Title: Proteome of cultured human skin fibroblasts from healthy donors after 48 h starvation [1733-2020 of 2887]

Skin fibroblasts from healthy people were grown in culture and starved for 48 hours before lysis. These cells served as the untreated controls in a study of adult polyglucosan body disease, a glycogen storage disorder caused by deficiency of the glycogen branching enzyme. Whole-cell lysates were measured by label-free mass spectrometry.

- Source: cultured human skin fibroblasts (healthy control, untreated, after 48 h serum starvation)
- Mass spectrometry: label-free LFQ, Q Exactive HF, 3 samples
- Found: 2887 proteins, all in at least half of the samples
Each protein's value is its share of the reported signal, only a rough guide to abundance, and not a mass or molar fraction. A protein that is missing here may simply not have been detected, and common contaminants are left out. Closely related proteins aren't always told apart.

gene,accession,protein name,abundance (ppm)
SEC11A,P67812,Signal peptidase complex catalytic subunit SEC11A,35
MRPL15,Q9P015,Large ribosomal subunit protein uL15m,35
CTBP1,Q13363,C-terminal-binding protein 1,35
SNX5,Q9Y5X3,Sorting nexin-5,35
RAB8A,P61006,Ras-related protein Rab-8A,35
ADSS2,P30520,Adenylosuccinate synthetase isozyme 2,35
SH3KBP1,Q96B97,SH3 domain-containing kinase-binding protein 1,35
EDF1,O60869,Endothelial differentiation-related factor 1,35
SF3A1,Q15459,Splicing factor 3A subunit 1,35
FSTL1,Q12841,Follistatin-related protein 1,35
RPL39,Q98TF5,Large ribosomal subunit protein eL39,35
FAHD2A/FAHD2B,Q96GK7,"Oxaloacetate tautomerase FAHD2A, mitochondrial",35
VPS16,Q9H269,Vacuolar protein sorting-associated protein 16 homolog,35
IFIT2,P09913,Interferon-induced protein with tetratricopeptide repeats 2,35
MAP2K1,Q02750,Dual specificity mitogen-activated protein kinase kinase 1,35
FNTA,P49354,Protein farnesyltransferase/geranylgeranyltransferase type-1 subunit alpha,35
UBE2V2,Q15819,Ubiquitin-conjugating enzyme E2 variant 2,34
UBE2M,P61081,NEDD8-conjugating enzyme Ubc12,34
ARL8A,Q96BM9,ADP-ribosylation factor-like protein 8A,34
KGD4,P82909,Alpha-ketoglutarate dehydrogenase component 4,34
TRIP6,Q15654,Thyroid receptor-interacting protein 6,34
HPRT1,P00492,Hypoxanthine-guanine phosphoribosyltransferase,34
PLOD2,O00469,"Procollagen-lysine,2-oxoglutarate 5-dioxygenase 2",34
ARHGEF1,Q92888,Rho guanine nucleotide exchange factor 1,34
NUP205,Q92621,Nuclear pore complex protein Nup205,34
NDUFB1,O75438,NADH dehydrogenase [ubiquinone] 1 beta subcomplex subunit 1,34
YIF1B,Q5BJH7,Protein YIF1B,34
UQCRQ,O14949,Cytochrome b-c1 complex subunit 8,34
TMEM126A,Q9H061,Transmembrane protein 126A,34
SCYL1,Q96KG9,N-terminal kinase-like protein,34
SKIC2,Q15477,Superkiller complex protein 2,34
APPL1,Q9UKG1,DCC-interacting protein 13-alpha,34
LZTFL1,Q9NQ48,Leucine zipper transcription factor-like protein 1,34
DIAPH1,O60610,Protein diaphanous homolog 1,34
RIC8A,Q9NPQ8,Chaperone Ric-8A,34
PITPNA,Q00169,Phosphatidylinositol transfer protein alpha isoform,34
TXNDC17,Q9BRA2,Thioredoxin domain-containing protein 17,34
STIM1,Q13586,Stromal interaction molecule 1,34
EXOC1,Q9NV70,Exocyst complex component 1,34
DUSP3,P51452,Dual specificity protein phosphatase 3,34
TOR1AIP2,Q8NFQ8,Torsin-1A-interacting protein 2,34
ARPC5L,Q9BPX5,Actin-related protein 2/3 complex subunit 5-like protein,34
MFF,Q9GZY8,Mitochondrial fission factor,34
EMILIN1,Q9Y6C2,EMILIN-1,34
CLU,P10909,Clusterin,34
MTX1,Q13505,Metaxin-1,33
BUB3,O43684,Mitotic checkpoint protein BUB3,33
RAB3GAP2,Q9H2M9,Rab3 GTPase-activating protein non-catalytic subunit,33
NDUFAB1,O14561,"Acyl carrier protein, mitochondrial",33
ADIRF,Q15847,Adipogenesis regulatory factor,33
NFKB2,Q00653,Nuclear factor NF-kappa-B p100 subunit,33
FBL,P22087,rRNA 2'-O-methyltransferase fibrillarin,33
PPP1R14B,Q96C90,Protein phosphatase 1 regulatory subunit 14B,33
CPSF6,Q16630,Cleavage and polyadenylation specificity factor subunit 6,33
PURB,Q96QR8,Transcriptional regulator protein Pur-beta,33
IMPA1,P29218,Inositol monophosphatase 1,33
SAMM50,Q9Y512,Sorting and assembly machinery component 50 homolog,33
TMX4,Q9H1E5,Thioredoxin-related transmembrane protein 4,33
ELMO2,Q96JJ3,Engulfment and cell motility protein 2,33
AIP,O00170,AH receptor-interacting protein,33
NFIX,Q14938,Nuclear factor 1 X-type,33
MRPS9,P82933,Small ribosomal subunit protein uS9m,32
VPS11,Q9H270,Vacuolar protein sorting-associated protein 11 homolog,32
NIPSNAP2,O75323,Protein NipSnap homolog 2,32
GLO1,Q04760,Lactoylglutathione lyase,32
IDUA,P35475,Alpha-L-iduronidase,32
PDCD10,Q9BUL8,Programmed cell death protein 10,32
P3H4,Q92791,Endoplasmic reticulum protein SC65,32
TJP1,Q07157,Tight junction protein 1,32
LUC7L3,O95232,Luc7-like protein 3,32
LARP1,Q6PKG0,La-related protein 1,32
UMPS,P11172,Uridine 5'-monophosphate synthase,32
GRB2,P62993,Growth factor receptor-bound protein 2,32
Lypla2,Q9WTL7,Acyl-protein thioesterase 2,32
ATXN2L,Q8WWM7,Ataxin-2-like protein,32
TTLL12,Q14166,Tubulin--tyrosine ligase-like protein 12,32
RPRD1B,Q9NQG5,Regulation of nuclear pre-mRNA domain-containing protein 1B,32
ADRM1,Q16186,Proteasomal ubiquitin receptor ADRM1,32
CLCC1,Q96S66,Chloride channel CLIC-like protein 1,32
ADGRE5,P48960,Adhesion G protein-coupled receptor E5,32
PCCB,P05166,"Propionyl-CoA carboxylase beta chain, mitochondrial",31
PRPF31,Q8WWY3,U4/U6 small nuclear ribonucleoprotein Prp31,31
GOLGA3,Q08378,Golgin subfamily A member 3,31
DEK,P35659,Protein DEK,31
CLPP,Q16740,"ATP-dependent Clp protease proteolytic subunit, mitochondrial",31
MTCL1,Q9Y4B5,Microtubule cross-linking factor 1,31
PPP2R5D,Q14738,Serine/threonine-protein phosphatase 2A 56 kDa regulatory subunit delta isoform,31
PFDN2,Q9UHV9,Prefoldin subunit 2,31
COMMD9,Q9P000,COMM domain-containing protein 9,31
CNN1,P51911,Calponin-1,31
TIGAR,Q9NQ88,"Fructose-2,6-bisphosphatase TIGAR",31
EMC7,Q9NPA0,Endoplasmic reticulum membrane protein complex subunit 7,31
PSMD9,O00233,26S proteasome non-ATPase regulatory subunit 9,31
ITGB3,P05106,Integrin beta-3,31
DGLUCY,Q7Z3D6,"D-glutamate cyclase, mitochondrial",30
DHRS4,Q9BTZ2,Dehydrogenase/reductase SDR family member 4,30
CPNE3,O75131,Copine-3,30
RTCA,O00442,RNA 3'-terminal phosphate cyclase,30
TM9SF4,Q92544,Transmembrane 9 superfamily member 4,30
MRPS27,Q92552,Small ribosomal subunit protein mS27,30
CAP2,P40123,Adenylyl cyclase-associated protein 2,30
VPS4B,O75351,Vacuolar protein sorting-associated protein 4B,30
RND3,P61587,Rho-related GTP-binding protein RhoE,30
ARMC10,Q8N2F6,Armadillo repeat-containing protein 10,30
TM9SF2,Q99805,Transmembrane 9 superfamily member 2,30
ERC1,Q8IUD2,ELKS/Rab6-interacting/CAST family member 1,30
MRPS18B,Q9Y676,Small ribosomal subunit protein mS40,30
TBCEL,Q5QJ74,Tubulin-specific chaperone cofactor E-like protein,30
SPG21,Q9NZD8,Maspardin,30
FRMD8,Q9BZ67,FERM domain-containing protein 8,30
LZIC,Q8WZA0,Protein LZIC,30
NFS1,Q9Y697,Cysteine desulfurase,30
MFAP4,P55083,Microfibril-associated glycoprotein 4,30
EIF3J,O75822,Eukaryotic translation initiation factor 3 subunit J,30
ACSF2,Q96CM8,"Medium-chain acyl-CoA ligase ACSF2, mitochondrial",30
NAGA,P17050,Alpha-N-acetylgalactosaminidase,30
SEPTIN8,Q92599,Septin-8,29
SUPT16H,Q9Y5B9,FACT complex subunit SPT16,29
EIF3K,Q9UBQ5,Eukaryotic translation initiation factor 3 subunit K,29
EXOC6B,Q9Y2D4,Exocyst complex component 6B,29
PSMB10,P40306,Proteasome subunit beta type-10,29
VAMP7,P51809,Vesicle-associated membrane protein 7,29
RAB32,Q13637,Ras-related protein Rab-32,29
SNRPF,P62306,Small nuclear ribonucleoprotein F,29
PRKAG1,P54619,5'-AMP-activated protein kinase subunit gamma-1,29
BPGM,P07738,Bisphosphoglycerate mutase,29
KDSR,Q06136,3-ketodihydrosphingosine reductase,29
ARMCX2,Q7L311,Armadillo repeat-containing X-linked protein 2,29
OAS2,P29728,2'-5'-oligoadenylate synthase 2,29
NUP133,Q8WUM0,Nuclear pore complex protein Nup133,29
EXOC8,Q8IYI6,Exocyst complex component 8,29
UBQLN2,Q9UHD9,Ubiquilin-2,29
AGL,P35573,Glycogen debranching enzyme,29
SPCS3,P61009,Signal peptidase complex subunit 3,29
AARS2,Q5JTZ9,"Alanine--tRNA ligase, mitochondrial",29
SORBS3,O60504,Vinexin,29
PDPR,Q8NCN5,"Pyruvate dehydrogenase phosphatase regulatory subunit, mitochondrial",29
HS1BP3,Q53T59,HCLS1-binding protein 3,28
CUL5,Q93034,Cullin-5,28
RELA,Q04206,Transcription factor p65,28
SELENOM,Q8WWX9,Selenoprotein M,28
PNPT1,Q8TCS8,"Polyribonucleotide nucleotidyltransferase 1, mitochondrial",28
DDX19B,Q9UMR2,ATP-dependent RNA helicase DDX19B,28
SMC1A,Q14683,Structural maintenance of chromosomes protein 1A,28
CASK,O14936,Peripheral plasma membrane protein CASK,28
HNRNPC/HNRNPCL4/HNRNPCL1/…,P07910,Heterogeneous nuclear ribonucleoproteins C1/C2,28
PEX14,O75381,Peroxisomal membrane protein PEX14,28
OS9,Q13438,Protein OS-9,28
TMTC3,Q6ZXV5,Protein O-mannosyl-transferase TMTC3,28
DHX29,Q7Z478,ATP-dependent RNA helicase DHX29,28
MYBBP1A,Q9BQG0,Myb-binding protein 1A,28
DCLK1,O15075,Serine/threonine-protein kinase DCLK1,28
DDX42,Q86XP3,ATP-dependent RNA helicase DDX42,28
DNAJC11,Q9NVH1,DnaJ homolog subfamily C member 11,28
PELP1,Q8IZL8,"Proline-, glutamic acid- and leucine-rich protein 1",28
PPIL3,Q9H2H8,Peptidyl-prolyl cis-trans isomerase-like 3,28
SUN2,Q9UH99,SUN domain-containing protein 2,28
COPG2,Q9UBF2,Coatomer subunit gamma-2,28
PHLDB1,Q86UU1,Pleckstrin homology-like domain family B member 1,27
PLD1,Q13393,Phospholipase D1,27
BZW2,Q9Y6E2,eIF5-mimic protein 1,27
METAP2,P50579,Methionine aminopeptidase 2,27
OSGEP,Q9NPF4,tRNA N6-adenosine threonylcarbamoyltransferase,27
HMOX2,P30519,Heme oxygenase 2,27
MMUT,P22033,"Methylmalonyl-CoA mutase, mitochondrial",27
TRNT1,Q96Q11,"CCA tRNA nucleotidyltransferase 1, mitochondrial",27
MICOS13,Q5XKP0,MICOS complex subunit MIC13,27
KPNA3,O00505,Importin subunit alpha-4,27
PACSIN2,Q9UNF0,Protein kinase C and casein kinase substrate in neurons protein 2,27
PLSCR3,Q9NRY6,Phospholipid scramblase 3,27
TNFAIP8,O95379,Tumor necrosis factor alpha-induced protein 8,27
WASH3P/WASH2P/WASHC1/…,C4AMC7,Putative WAS protein family homolog 3,27
IDH3G,P51553,"Isocitrate dehydrogenase [NAD] subunit gamma, mitochondrial",27
ACP2,P11117,Lysosomal acid phosphatase,27
GLUL,P15104,Glutamine synthetase,27
NIT2,Q9NQR4,Omega-amidase NIT2,27
GNPDA2,Q8TDQ7,Glucosamine-6-phosphate deaminase 2,27
LRRFIP2,Q9Y608,Leucine-rich repeat flightless-interacting protein 2,27
PMVK,Q15126,Phosphomevalonate kinase,27
MRE11,P49959,Double-strand break repair protein MRE11,27
AOX1,Q06278,Aldehyde oxidase,27
IAH1,Q2TAA2,Isoamyl acetate-hydrolyzing esterase 1 homolog,27
NDUFC2,O95298,NADH dehydrogenase [ubiquinone] 1 subunit C2,27
PLXNA1,Q9UIW2,Plexin-A1,27
CHD4,Q14839,Chromodomain-helicase-DNA-binding protein 4,27
HDAC2,Q92769,Histone deacetylase 2,27
MRPL37,Q9BZE1,Large ribosomal subunit protein mL37,27
PCNP,Q8WW12,PEST proteolytic signal-containing nuclear protein,27
PLPP1,O14494,Phospholipid phosphatase 1,26
SARNP,P82979,SAP domain-containing ribonucleoprotein,26
GFUS,Q13630,GDP-L-fucose synthase,26
ATG3,Q9NT62,Ubiquitin-like-conjugating enzyme ATG3,26
PAWR,Q96IZ0,PRKC apoptosis WT1 regulator protein,26
TGOLN2,O43493,Trans-Golgi network integral membrane protein 2,26
NDUFS7,O75251,"NADH dehydrogenase [ubiquinone] iron-sulfur protein 7, mitochondrial",26
RAB3B,P20337,Ras-related protein Rab-3B,26
COLEC12,Q5KU26,Collectin-12,26
NUDT4B/NUDT11/NUDT10/…,A0A024RBG1,Diphosphoinositol polyphosphate phosphohydrolase NUDT4B,26
UFD1,Q92890,Ubiquitin recognition factor in ER-associated degradation protein 1,26
ARHGEF7,Q14155,Rho guanine nucleotide exchange factor 7,26
SKIC8,Q9GZS3,Superkiller complex protein 8,26
GNL1,P36915,Guanine nucleotide-binding protein-like 1,26
DBT,P11182,"Lipoamide acyltransferase component of branched-chain alpha-keto acid dehydrogenase complex, mitochondrial",26
DGKA,P23743,Diacylglycerol kinase alpha,26
MYG1,Q9HB07,MYG1 exonuclease,26
TUBA4A,P68366,Tubulin alpha-4A chain,26
SNX17,Q15036,Sorting nexin-17,26
MTCH1,Q9NZJ7,Mitochondrial carrier homolog 1,26
WASL,O00401,Actin nucleation-promoting factor WASL,26
RAB22A,Q9UL26,Ras-related protein Rab-22A,26
PFKM,P08237,"ATP-dependent 6-phosphofructokinase, muscle type",26
ALG5,Q9Y673,Dolichyl-phosphate beta-glucosyltransferase,26
Ppip5k2,Q6ZQB6,Inositol hexakisphosphate and diphosphoinositol-pentakisphosphate kinase 2,26
PSME3,P61289,Proteasome activator complex subunit 3,26
SPART,Q8N0X7,Spartin,26
PARP14,Q460N5,Protein mono-ADP-ribosyltransferase PARP14,25
SETD7,Q8WTS6,Histone-lysine N-methyltransferase SETD7,25
MXRA5,Q9NR99,Matrix-remodeling-associated protein 5,25
GHITM,Q9H3K2,Growth hormone-inducible transmembrane protein,25
VPS26B,Q4G0F5,Vacuolar protein sorting-associated protein 26B,25
TNXB,P22105,Tenascin-X,25
PNPO,Q9NVS9,Pyridoxine-5'-phosphate oxidase,25
MCCC1,Q96RQ3,"Methylcrotonoyl-CoA carboxylase subunit alpha, mitochondrial",25
PWP1,Q13610,Periodic tryptophan protein 1 homolog,25
MOB1A/MOB1B,Q9H8S9,MOB kinase activator 1A,25
ACOT13,Q9NPJ3,Acyl-coenzyme A thioesterase 13,25
STAU1,O95793,Double-stranded RNA-binding protein Staufen homolog 1,25
OSBPL1A,Q9BXW6,Oxysterol-binding protein-related protein 1,25
ANTXR1,Q9H6X2,Anthrax toxin receptor 1,25
CAV2,P51636,Caveolin-2,25
CDC42EP2,O14613,Cdc42 effector protein 2,25
BPHL,Q86WA6,Serine hydrolase BPHL,25
DCTN4,Q9UJW0,Dynactin subunit 4,25
GNPAT,O15228,Dihydroxyacetone phosphate acyltransferase,25
RRAGC/RRAGD,Q9HB90,Ras-related GTP-binding protein C,25
NFIC,P08651,Nuclear factor 1 C-type,25
GRSF1,Q12849,G-rich sequence factor 1,25
RPA2,P15927,Replication protein A 32 kDa subunit,25
NDUFS6,O75380,"NADH dehydrogenase [ubiquinone] iron-sulfur protein 6, mitochondrial",25
MAP2K3,P46734,Dual specificity mitogen-activated protein kinase kinase 3,25
EMC2,Q15006,ER membrane protein complex subunit 2,25
ARMT1,Q9H993,Damage-control phosphatase ARMT1,25
RIGI,O95786,Antiviral innate immune response receptor RIG-I,25
TMBIM1,Q969X1,Protein lifeguard 3,24
GSK3B,P49841,Glycogen synthase kinase-3 beta,24
GOLIM4,O00461,Golgi integral membrane protein 4,24
LPAR1,Q92633,Lysophosphatidic acid receptor 1,24
LRRC40,Q9H9A6,Leucine-rich repeat-containing protein 40,24
C11orf68,Q9H3H3,UPF0696 protein C11orf68,24
SCO2,O43819,"Protein SCO2 homolog, mitochondrial",24
LNPEP,Q9UIQ6,Leucyl-cystinyl aminopeptidase,24
WDR18,Q9BV38,WD repeat-containing protein 18,24
HCFC1,P51610,Host cell factor 1,24
TBK1,Q9UHD2,Serine/threonine-protein kinase TBK1,24
GCLM,P48507,Glutamate--cysteine ligase regulatory subunit,24
ASH1L,Q9NR48,Histone-lysine N-methyltransferase ASH1L,24
PDLIM2,Q96JY6,PDZ and LIM domain protein 2,24
ARL2,P36404,ADP-ribosylation factor-like protein 2,24
TMX2,Q9Y320,Thioredoxin-related transmembrane protein 2,24
MMS19,Q96T76,MMS19 nucleotide excision repair protein homolog,24
PRRC2C,Q9Y520,Protein PRRC2C,24
FYCO1,Q9BQS8,FYVE and coiled-coil domain-containing protein 1,24
DFFA,O00273,DNA fragmentation factor subunit alpha,24
ALG1,Q9BT22,Chitobiosyldiphosphodolichol beta-mannosyltransferase,24
HTRA2,O43464,"Serine protease HTRA2, mitochondrial",24
FNDC3B,Q53EP0,Fibronectin type III domain-containing protein 3B,24
Snrpn,P63164,Small nuclear ribonucleoprotein-associated protein N,24
DAP3,P51398,Small ribosomal subunit protein mS29,24
CPSF7,Q8N684,Cleavage and polyadenylation specificity factor subunit 7,24
SNX8,Q9Y5X2,Sorting nexin-8,23
JAK1,P23458,Tyrosine-protein kinase JAK1,23
EIF2B3,Q9NR50,Translation initiation factor eIF2B subunit gamma,23
RELCH,Q9P260,RAB11-binding protein RELCH,23
ALG2,Q9H553,"Alpha-1,3/1,6-mannosyltransferase ALG2",23
ABCF3,Q9NUQ8,ATP-binding cassette sub-family F member 3,23
SH2D4A,Q9H788,SH2 domain-containing protein 4A,23
PPIH,O43447,Peptidyl-prolyl cis-trans isomerase H,23
GOSR2,O14653,Golgi SNAP receptor complex member 2,23
SGTA,O43765,Small glutamine-rich tetratricopeptide repeat-containing protein alpha,23
MAN1A1,P33908,"Mannosyl-oligosaccharide 1,2-alpha-mannosidase IA",23
MRPL24,Q96A35,Large ribosomal subunit protein uL24m,23
FKBP11,Q9NYL4,Peptidyl-prolyl cis-trans isomerase FKBP11,23
POFUT2,Q9Y2G5,GDP-fucose protein O-fucosyltransferase 2,23
GUSB,P08236,Beta-glucuronidase,23
GALM,Q96C23,Galactose mutarotase,23
EXOC2,Q96KP1,Exocyst complex component 2,23
VPS52,Q8N1B4,Vacuolar protein sorting-associated protein 52 homolog,23
CYRIB,Q9NUQ9,CYFIP-related Rac1 interactor B,23